LOC100280301 Carboxypeptidase in Zea mays [B8A324]

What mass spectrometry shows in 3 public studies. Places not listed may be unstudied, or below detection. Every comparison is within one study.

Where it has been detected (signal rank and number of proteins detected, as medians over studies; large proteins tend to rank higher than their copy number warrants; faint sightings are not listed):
root (Zea mays with Herbaspirillum seropedicae) — #580 of 1000 (1 study)
root — #2200 of 3700 (2 studies, 1400 to 2900)

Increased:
Herbaspirillum seropedicae HRC54 inoculation vs uninoculated — roots of maize seedlings (var. Dekalb 7815) grown in CaCl2 solution — 1.7× (n=3)